Plasmodium falciparum PF3D7_1432000 – Syntaxin, Qa-SNARE family [Q8ILE4]

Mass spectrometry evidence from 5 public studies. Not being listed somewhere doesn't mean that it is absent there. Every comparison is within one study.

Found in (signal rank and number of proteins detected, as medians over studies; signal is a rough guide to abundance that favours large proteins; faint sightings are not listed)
- asexual blood stage (Plasmodium falciparum with Homo sapiens) | rank 2600 of 5900 (1 study)
- cultured cells | rank 2400 of 3500 (1 study)

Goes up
- Plasmodium falciparum gametocytes in cultured human red blood cells | GD1 knockout vs wild type, day 3 | 3x (n=5)
- Plasmodium falciparum gametocytes in cultured human red blood cells | GD1 knockout vs wild type, day 5 | 2.9x (n=5)

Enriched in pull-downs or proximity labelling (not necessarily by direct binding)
- streptavidin pull-downs from asynchronous blood-stage Plasmodium falciparum parasites with endogenously tagged AP1 mu subunit and C-terminally fused miniTurbo | rapalog vs no rapalog (C-terminal miniTurbo) | 3.4x (n=2)
- streptavidin pull-downs from asynchronous blood-stage Plasmodium falciparum parasites with endogenously tagged AP1 mu subunit and N-terminally fused miniTurbo | rapalog vs no rapalog (N-terminal miniTurbo) | 5x (n=2)
- streptavidin pull-downs from Plasmodium falciparum 3D7 blood-stage parasites expressing 2xFKBP-PfVAP and FRB-miniTurbo | rapalog-induced miniTurbo recruitment to PfVAP vs no rapalog | 2.3x (n=3)